## Homo sapiens SCAF11 Protein SCAF11 [Q99590] (entries 1 to 205 of 615)

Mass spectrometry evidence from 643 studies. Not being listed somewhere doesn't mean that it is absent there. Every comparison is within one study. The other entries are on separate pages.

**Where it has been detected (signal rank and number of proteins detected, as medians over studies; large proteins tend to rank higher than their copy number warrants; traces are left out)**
  NALM-6 cells [no. 640 of 8100 (1 study)]
  cultured breast cell line [no. 610 of 6900 (1 study)]
  KBM-7 cells [no. 690 of 7500 (1 study)]
  soleus muscle [no. 660 of 5800 (1 study)]
  ovarian clear cell carcinoma cells [no. 750 of 6100 (1 study)]
  LM2 cells [no. 920 of 7400 (1 study)]
  KM12L4a cells [no. 840 of 5600 (1 study)]
  THP-1 cells [no. 860 of 5100 (15 studies, middle half 720 to 1400)]
  PSN1 cells [no. 1200 of 8900 (1 study)]
  embryoid bodies [no. 1100 of 7200 (1 study)]
  1BR3-hTERT cells [no. 1200 of 7400 (1 study)]
  ARPE-19 cells [no. 1200 of 8300 (1 study)]
  RC-K8 cells [no. 1200 of 7800 (1 study)]
  T-ALL cells [no. 1200 of 7500 (1 study)]
  Flp-In T-REx 293 cells [no. 1300 of 8300 (1 study)]
  BeWo b30 cells [no. 920 of 4000 (1 study)]
  MEL202 R625G-DEG cells [no. 1300 of 7900 (1 study)]
  SK-MEL-147 cells [no. 1300 of 8000 (1 study)]
  NCI-H929 cells [no. 1400 of 8500 (1 study)]
  synovial fibroblasts [no. 730 of 2200 (1 study)]
  K029A cells [no. 1300 of 6600 (1 study)]
  OV231 cells [no. 1400 of 7200 (1 study)]
  NCI-H1568 cells [no. 1400 of 7200 (1 study)]
  HaCaT cells (Homo sapiens with Human alphaherpesvirus 1) [no. 1300 of 5800 (1 study)]
  DAOY cells [no. 1500 of 7000 (1 study)]
  OCI-Ly1 cells [no. 1600 of 7900 (1 study)]
  SNU-C5 cells (Homo sapiens with Escherichia coli) [no. 1700 of 9100 (1 study)]
  SNU-C5 cells [no. 1600 of 8000 (1 study)]
  MOLT-4 cells [no. 1300 of 5600 (2 studies, 1100 to 1600)]
  Huh7 cells (Homo sapiens with MERS coronavirus) [no. 1500 of 6900 (1 study)]
  CD4+ T cells [no. 1600 of 7700 (2 studies, 1200 to 2000)]
  A549 cells (Homo sapiens with Simian adenovirus Y25 with Severe acute respiratory syndrome coronavirus 2) [no. 1500 of 6400 (1 study)]
  KYSE-270 cells [no. 1700 of 8300 (1 study)]
  NCI-H1975 cells [no. 1700 of 7900 (1 study)]
  MCF7 and T47D cells [no. 1600 of 7400 (1 study)]
  acute myeloid leukemia cells [no. 1200 of 4300 (1 study)]
  naive pluripotent stem cells [no. 1200 of 4300 (1 study)]
  Kasumi-1 cells [no. 1300 of 4500 (3 studies, 1000 to 2000)]
  SW1990 cells [no. 1600 of 7000 (1 study)]
  GSC456 glioblastoma stem cells [no. 1600 of 7000 (1 study)]
  BT-20 cells [no. 1800 of 8100 (1 study)]
  N/TERT-1 keratinocytes [no. 1600 of 6900 (1 study)]
  tumor [no. 1500 of 6200 (1 study)]
  LNCaP AI cells [no. 1600 of 6700 (1 study)]
  BLM cells [no. 1800 of 7700 (1 study)]
  PL-21 cells [no. 1500 of 5700 (1 study)]
  placenta barrier model [no. 1700 of 7000 (1 study)]
  Ishikawa cells [no. 1700 of 6800 (1 study)]
  SIG-M5 cells [no. 1600 of 5800 (1 study)]
  OCI-AML2 cells [no. 1500 of 5200 (2 studies, 1400 to 1600)]
  AMO-1 cells [no. 1500 of 5300 (1 study)]
  CD34+ hematopoietic stem/progenitor cells [no. 1800 of 7000 (1 study)]
  A431 cells [no. 1900 of 8000 (2 studies, 1300 to 2500)]
  THP-1 cells (Homo sapiens with Semliki Forest virus) [no. 1500 of 4900 (1 study)]
  osteosarcoma cells [no. 1800 of 7100 (1 study)]
  SW480 and SW620 cells [no. 1300 of 3700 (1 study)]
  ML-2 cells [no. 1700 of 5800 (1 study)]
  iPSC-derived microglia [no. 1800 of 6500 (1 study)]
  Merkel cell carcinoma xenograft tumor (Homo sapiens with Mus musculus) [no. 2300 of 11000 (1 study)]
  lung microvascular endothelial cells [no. 1500 of 4600 (1 study)]
  NCI-H2030 cells [no. 2000 of 7900 (1 study)]
  Hep3B2.1-7 cells [no. 1800 of 6600 (1 study)]
  induced hepatocytes [no. 1700 of 5900 (1 study)]
  iPSC-derived neural cells [no. 2100 of 8300 (1 study)]
  Ewing sarcoma xenograft tumors (Homo sapiens with Mus musculus) [no. 1700 of 5600 (1 study)]
  HT-1080 cells [no. 2100 of 8200 (3 studies, 1600 to 2600)]
  SF188 cells [no. 1200 of 2800 (1 study)]
  stem cell-derived cerebral organoids [no. 1700 of 5600 (1 study)]
  RS4;11 cells [no. 1800 of 5800 (1 study)]
  JJN-3 cells [no. 2100 of 8400 (1 study)]
  RKO cells [no. 1900 of 7000 (5 studies, 740 to 4100)]
  giant cell tumor of bone cells [no. 2000 of 7000 (1 study)]
  mammary xenograft tumor (Homo sapiens with Mus musculus) [no. 2100 of 8100 (1 study)]
  Ewing sarcoma cells [no. 2000 of 7300 (1 study)]
  OCI-AML3 cells [no. 1700 of 5200 (2 studies, 1600 to 1800)]
  EOL-1 cells [no. 1800 of 5900 (1 study)]
  Caco-2 cells (Homo sapiens with Severe acute respiratory syndrome coronavirus 2) [no. 1700 of 5100 (4 studies, 1400 to 2000)]
  Huh7 cells (Homo sapiens with SARS coronavirus) [no. 1900 of 6500 (1 study)]
  HPAC cells [no. 1900 of 6100 (1 study)]
  OCI-AML5 cells [no. 1900 of 5900 (1 study)]
  SUM159PT cells [no. 1900 of 6000 (4 studies, 940 to 3000)]
  SW620 cells [no. 2000 of 6700 (4 studies, 2000 to 3300)]
  JeKo-1 cells [no. 1800 of 5500 (1 study)]
  KMS-34 cells [no. 1700 of 4700 (1 study)]
  A549-hACE2 cells [no. 2000 of 6700 (1 study)]
  A549-hACE2 cells (Homo sapiens with Severe acute respiratory syndrome coronavirus 2) [no. 2000 of 6700 (1 study)]
  SEM cells [no. 2300 of 8100 (1 study)]
  T2 cells [no. 1700 of 4700 (1 study)]
  A549-ACE2 cells (Homo sapiens with Severe acute respiratory syndrome coronavirus 2) [no. 1800 of 5200 (3 studies, 1200 to 2800)]
  PLB-985 cells [no. 2000 of 5900 (1 study)]
  SET-2 cells [no. 2000 of 5900 (1 study)]
  embryonic stem cells [no. 2200 of 7200 (5 studies, 1000 to 3800)]
  SNU-423 cells [no. 2100 of 6600 (1 study)]
  Calu-3 cells [no. 2200 of 7400 (1 study)]
  kidney tubular epithelial cells [no. 2500 of 9200 (1 study)]
  293T cells [no. 2300 of 7600 (1 study)]
  LM3 cells [no. 1900 of 5300 (1 study)]
  PEO1 cells [no. 2100 of 6300 (1 study)]
  HL-60 cells [no. 2000 of 5700 (3 studies, 1700 to 2900)]
  pleura [no. 1900 of 5500 (1 study)]
  hTERT RPE-1 cells [no. 2200 of 7100 (3 studies, 2100 to 3600)]
  293T cells (Homo sapiens with Severe acute respiratory syndrome coronavirus 2) [no. 2300 of 7600 (1 study)]
  NB4 cells [no. 2000 of 6000 (1 study)]
  LS180 cells [no. 2700 of 11000 (1 study)]
  UM-UC-3 cells [no. 1900 of 5200 (1 study)]
  AsPC-1 cells [no. 1900 of 5300 (2 studies, 1900 to 2000)]
  GP2d cells [no. 2100 of 6200 (1 study)]
  HEL92.1.7 cells [no. 2000 of 5800 (1 study)]
  fibroblasts (Homo sapiens with Human betaherpesvirus 5) [no. 2200 of 6900 (1 study)]
  gastric cancer cell lines [no. 2300 of 7500 (1 study)]
  QH cells [no. 1600 of 3500 (1 study)]
  skeletal muscle fibers [no. 1500 of 3200 (1 study)]
  Huh7 cells [no. 2300 of 7500 (8 studies, middle half 1900 to 3000)]
  LS1034 cells [no. 2400 of 7900 (1 study)]
  OVCAR-8 cells [no. 2200 of 6600 (1 study)]
  HK-2 cells (Homo sapiens with Severe acute respiratory syndrome coronavirus 2) [no. 1800 of 4300 (1 study)]
  Caco-2 cells [no. 2100 of 6000 (4 studies, 1500 to 2300)]
  HEK293T cells (Homo sapiens with Severe acute respiratory syndrome coronavirus 2) [no. 2000 of 5200 (1 study)]
  UT-7 cells [no. 2100 of 5900 (1 study)]
  SU.86.86 cells [no. 2400 of 7900 (1 study)]
  foreskin fibroblasts [no. 2300 of 7200 (1 study)]
  MM.1S cells [no. 2200 of 6400 (6 studies, 1700 to 3300)]
  A549-ACE2 cells [no. 2000 of 5100 (3 studies, 1100 to 2800)]
  pancreatic neuroendocrine neoplasm [no. 2300 of 7000 (1 study)]
  HaCaT cells [no. 2300 of 7100 (4 studies, 1300 to 4000)]
  TIG-3 cells [no. 2300 of 6700 (1 study)]
  brain endothelial cells [no. 2600 of 8500 (1 study)]
  A549-ACE2 cells (Homo sapiens with Severe acute respiratory syndrome-related coronavirus) [no. 1900 of 4800 (1 study)]
  pancreatic cancer cell lines [no. 1600 of 3500 (1 study)]
  glioblastoma cells [no. 2400 of 7200 (3 studies, 2400 to 2600)]
  TT cells [no. 2500 of 8100 (1 study)]
  peripheral blood mononuclear cells [no. 2200 of 6100 (4 studies, 1300 to 3700)]
  cultured cancer cells [no. 2600 of 8300 (1 study)]
  RCC4 cells [no. 2200 of 6300 (1 study)]
  Mono-Mac-6 cells [no. 2200 of 6000 (1 study)]
  CD4+CCR6+ T cells [no. 2000 of 5000 (1 study)]
  tumor pericytes [no. 2100 of 5600 (1 study)]
  Huh7 cells (Homo sapiens with Severe acute respiratory syndrome coronavirus 2) [no. 2200 of 5900 (2 studies, 1900 to 2500)]
  skin-derived mast cells [no. 1800 of 4100 (1 study)]
  lung endothelial cells [no. 2700 of 8500 (1 study)]
  HFFF-TERT fibroblasts (Homo sapiens with human cytomegalovirus) [no. 2200 of 5800 (1 study)]
  iPSC-derived retinal pigment epithelium [no. 2500 of 7600 (1 study)]
  ME-1 cells [no. 2200 of 5800 (1 study)]
  AC16 cells (Homo sapiens with Severe acute respiratory syndrome coronavirus 2) [no. 1900 of 4400 (1 study)]
  KG-1a cells [no. 2200 of 6000 (1 study)]
  KG-1 cells [no. 2300 of 6000 (1 study)]
  K562 cells [no. 2400 of 6900 (16 studies, middle half 1500 to 3100)]
  BT-549 cells [no. 2400 of 7000 (3 studies, 2300 to 3400)]
  HLE-B3 cells [no. 2000 of 4600 (1 study)]
  HFFF-TERT fibroblasts (Homo sapiens with Vaccinia virus) [no. 2400 of 6900 (2 studies, 1300 to 3600)]
  mesenchymal stem cells [no. 2400 of 6900 (2 studies, 2200 to 2700)]
  MD55A3 cells [no. 2600 of 7700 (1 study)]
  T cells [no. 1900 of 4000 (3 studies, 180 to 2600)]
  MOLM-13 cells [no. 2600 of 7600 (2 studies, 1900 to 3200)]
  AML blasts [no. 2200 of 5800 (2 studies, 1800 to 2600)]
  aortic endothelial cells [no. 2700 of 8600 (1 study)]
  bone marrow mesenchymal stem cells [no. 2500 of 7100 (1 study)]
  B-ALL cells [no. 1300 of 1800 (1 study)]
  urothelial tumoroids [no. 1800 of 3800 (1 study)]
  U937 cells [no. 2300 of 5800 (5 studies, 390 to 2700)]
  HFFF-TERT fibroblasts [no. 2500 of 6900 (2 studies, 1300 to 3600)]
  SCC13 cells [no. 2000 of 4400 (1 study)]
  kidney endothelial cells [no. 2800 of 8500 (1 study)]
  Calu-3 cells (Homo sapiens with Severe acute respiratory syndrome coronavirus 2) [no. 2600 of 7400 (2 studies, 2200 to 3000)]
  breast [no. 2300 of 5900 (1 study)]
  iPSC-derived neuronal cells [no. 2700 of 7600 (1 study)]
  peripheral blood leukemia cells [no. 2300 of 5600 (3 studies, 2200 to 2600)]
  22Rv1 cells [no. 2300 of 5600 (6 studies, 1800 to 4000)]
  A549 cells (Homo sapiens with Human adenovirus C serotype 5) [no. 2300 of 5600 (1 study)]
  bladder cancer cell lines [no. 2100 of 4900 (1 study)]
  iPSC-derived neurons [no. 2400 of 6300 (2 studies, 2200 to 2600)]
  A375 cells [no. 2500 of 6400 (8 studies, middle half 2100 to 3400)]
  HMC3 cells [no. 2800 of 8100 (2 studies, 2200 to 3300)]
  MRC-5 cells (Homo sapiens with Simian adenovirus Y25 with Severe acute respiratory syndrome coronavirus 2) [no. 2400 of 5900 (1 study)]
  THP-1 macrophages [no. 2300 of 5500 (5 studies, 1800 to 3200)]
  cancer cell lines [no. 2600 of 6900 (2 studies, 2200 to 3000)]
  blood outgrowth endothelial cells [no. 2800 of 8300 (1 study)]
  Jurkat cells [no. 2500 of 6500 (11 studies, middle half 1300 to 3400)]
  peripheral blood leukocytes [no. 2000 of 4100 (1 study)]
  MM6 cells [no. 2400 of 5900 (1 study)]
  THP-1 macrophages (Homo sapiens with Vaccinia virus) [no. 2700 of 7200 (1 study)]
  MCF-7 cells [no. 2500 of 6500 (18 studies, middle half 2100 to 3400)]
  peripheral blood AML blasts [no. 2300 of 5500 (1 study)]
  liver endothelial cells [no. 2900 of 8400 (1 study)]
  A549 cells [no. 2600 of 6700 (20 studies, middle half 2000 to 3600)]
  SD-1 cells [no. 2400 of 5700 (1 study)]
  luminal progenitor cells [no. 2400 of 5800 (1 study)]
  colorectal cancer organoids [no. 2500 of 6300 (2 studies, 1600 to 3400)]
  U2OS cells [no. 2700 of 7000 (8 studies, middle half 2100 to 3200)]
  DLD-1 cells [no. 2300 of 5200 (6 studies, 1500 to 3300)]
  neural stem cells [no. 3000 of 8400 (2 studies, 2200 to 3800)]
  AML cells [no. 2500 of 6000 (3 studies, 1000 to 3600)]
  A549 cells (Homo sapiens with Severe acute respiratory syndrome coronavirus 2) [no. 2200 of 4500 (3 studies, 2000 to 2300)]
  1321N1 cells [no. 3400 of 11000 (1 study)]
  MDA-MB-231 cells [no. 2500 of 5700 (21 studies, middle half 2000 to 3000)]
  monocytes [no. 2000 of 3900 (1 study)]
  OPM-2 cells [no. 3000 of 8100 (1 study)]
  HEK293T cells [no. 2600 of 6300 (28 studies, middle half 1700 to 3300)]
  PANC-1 cells [no. 2800 of 7200 (4 studies, 2200 to 4500)]
  MRC-5 cells [no. 2500 of 5900 (1 study)]
  HFFF-TERT fibroblasts (Homo sapiens with Human betaherpesvirus 5) [no. 2800 of 7000 (2 studies, 2500 to 3000)]
  MIA PaCa-2 cells [no. 2700 of 6500 (6 studies, 1500 to 4700)]
  MDA-MB-231-LM2 cells [no. 2500 of 5600 (1 study)]
  SK-BR-3 cells [no. 2500 of 5700 (2 studies, 2100 to 2900)]
  OV81.2 cells [no. 2800 of 7200 (1 study)]